V-type proton ATPase subunit (Atp6v0d1) in Rattus norvegicus

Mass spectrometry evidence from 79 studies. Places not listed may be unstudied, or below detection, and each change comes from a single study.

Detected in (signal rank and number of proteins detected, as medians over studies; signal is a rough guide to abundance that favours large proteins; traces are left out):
* cerebellum molecular layer; #93 of 5100 (1 study)
* medial prefrontal cortex; #110 of 4500 (1 study)
* nucleus accumbens; #140 of 5900 (2 studies, 110 to 170)
* cerebral cortex; #120 of 3900 (1 study)
* cerebellar white matter; #180 of 4900 (1 study)
* brain; #180 of 3300 (5 studies, 110 to 360)
* frontal cortex; #250 of 5800 (2 studies, 170 to 330)
* hippocampus; #230 of 4200 (10 studies, middle half 160 to 260)
* visual cortex; #190 of 1900 (1 study)
* medial amygdala; #300 of 4500 (1 study)
* bone marrow mesenchymal stromal cells; #440 of 7300 (1 study)
* neurointermediate lobe of pituitary; #460 of 7400 (2 studies, 440 to 490)
* NR8383 cells; #440 of 6000 (1 study)
* kidney tubules; #450 of 5900 (1 study)
* neocortex; #360 of 3300 (1 study)
* kidney; #500 of 6200 (4 studies, 320 to 850)
* R28 cells; #440 of 4200 (1 study)
* INS-1E cells; #690 of 6300 (2 studies, 600 to 790)
* oligodendrocyte precursor cells; #520 of 3400 (1 study)
* glomerulus; #720 of 6200 (1 study)
* spinal cord; #780 of 6700 (2 studies, 450 to 1100)
* cortical neurons; #550 of 3300 (2 studies, 450 to 650)
* trigeminal ganglion; #670 of 4800 (1 study)
* atrial cardiomyocytes; #700 of 4400 (1 study)
* spinal dorsal horn; #480 of 1700 (1 study)
* biotube graft; #490 of 1600 (1 study)
* urine; #590 of 1900 (1 study)
* INS-1 cells; #1100 of 5000 (1 study)
* blood; #580 of 1400 (1 study)
* Sertoli cells; #1100 of 4400 (1 study)
* lung; #1600 of 7600 (2 studies, 1500 to 1800)
* prostate; #1300 of 3900 (1 study)
* cochlea; #910 of 2000 (1 study)
* PC12 cells; #1300 of 3700 (2 studies, 520 to 2000)
* astrocytes; #1300 of 3700 (1 study)
* spermatocytes; #1400 of 4300 (1 study)
* liver; #1300 of 3900 (6 studies, 1200 to 2200)
* cardiac fibroblasts; #1200 of 2800 (1 study)
* cardiomyocyte-neuron co-culture; #1100 of 2500 (1 study)
* spermatids; #1500 of 4200 (1 study)
* cultured neuronal cells; #1900 of 6300 (1 study)
* primitive heart tube; #2100 of 7100 (1 study)
* cardiomyocytes; #1600 of 4000 (3 studies, 1200 to 2200)
* heart; #2200 of 5500 (4 studies, 2100 to 2300)
* heart left ventricle; #1900 of 3600 (2 studies, 1500 to 2400)
* testis; #2100 of 4400 (2 studies)
* right atrium; #2600 of 5700 (1 study)
* left atrium; #2600 of 5600 (1 study)
* skeletal muscle; #2100 of 3400 (1 study)
* left ventricle; #2600 of 5400 (1 study)
* heart primordium; #3300 of 7200 (1 study)
* thymus; #2500 of 3800 (1 study)
* right ventricle; #3200 of 5300 (1 study)

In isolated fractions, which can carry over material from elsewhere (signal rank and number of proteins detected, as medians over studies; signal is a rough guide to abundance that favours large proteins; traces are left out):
* brain, synaptic vesicles; #6 of 2300 (2 studies, 3 to 8)
* hippocampus, synaptosomes; #76 of 2100 (1 study)
* frontal cortex, synaptosomes; #150 of 6700 (1 study)
* striatum, membranes; #120 of 2400 (1 study)
* hippocampus, synaptoneurosomes; #230 of 3800 (1 study)
* INS-1E cells, nucleus; #380 of 9300 (1 study)
* INS-1E cells, membranes; #510 of 9300 (1 study)
* L6 myoblasts, membranes; #570 of 6200 (1 study)
* liver, microsomes; #1200 of 5400 (1 study)

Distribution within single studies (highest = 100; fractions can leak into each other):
* kidney 100, lung 25, testis 17, skeletal muscle 14
* brain 100, kidney 36, testis 11, liver 11
* angiotumoroids 100, microvascular fragment spheroids 79, tumor cell spheroids 38
* fractions of INS-1E cells: nucleus 100, membranes 50, whole 27, cytoplasm 3

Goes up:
* angiotumoroid (tumor cells plus microvascular fragments) vs tumor cell spheroid — angiotumoroids of primary rat breast tumor cells co-cultured with adipose-derived microvascular fragments in low-attachment culture vs spheroids of primary rat breast tumor cells grown in low-attachment culture — 2.4-fold (n=4)
* 3D spheroid culture vs 2D monolayer culture — primary cells from DMBA-induced mammary tumours of female Wistar rats, expanded in culture — 1.6-fold (n=5)

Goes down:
* 7-day myotubes vs undifferentiated myoblasts — membrane-enriched fraction of rat L6 myoblast cell line differentiated into myotubes — 1.5-fold (n=3)

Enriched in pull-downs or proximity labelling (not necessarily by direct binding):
* AKAP2 immunoprecipitation vs control IgG — anti-AKAP2 immunoprecipitations from primary rat cardiac fibroblasts — 19-fold (n=3)

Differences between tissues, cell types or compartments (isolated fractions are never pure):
* synaptic vesicle fraction vs synaptosome fraction — Rattus norvegicus brain — 24-fold higher (n=3)
* brain vs liver — Rattus norvegicus — 8.3-fold higher (n=3)
* defect callus with scaffold vs contralateral bone, diabetic rats, 21 days — femoral bone tissue of rats — 1.5-fold lower (n=4)
* cytoplasm vs total lysate — Rattus norvegicus INS-1E cells — 13-fold lower (n=3)
* nucleus vs total lysate — Rattus norvegicus INS-1E cells — 3.5-fold higher (n=3)
* kidney vs liver — Rattus norvegicus — 3.2-fold higher (n=3)
* tubules vs glomeruli, after ex vivo perifusion — Rattus norvegicus — 2.4-fold higher (n=3)
* lung vs kidney — Rattus norvegicus — 4.2-fold lower (n=4)
* right atrium vs right ventricle — heart tissue of rats — 1.7-fold higher (n=3)
* leg muscle vs kidney — Rattus norvegicus — 5.3-fold lower (n=4)
* testis vs kidney — Rattus norvegicus — 5.8-fold lower (n=4)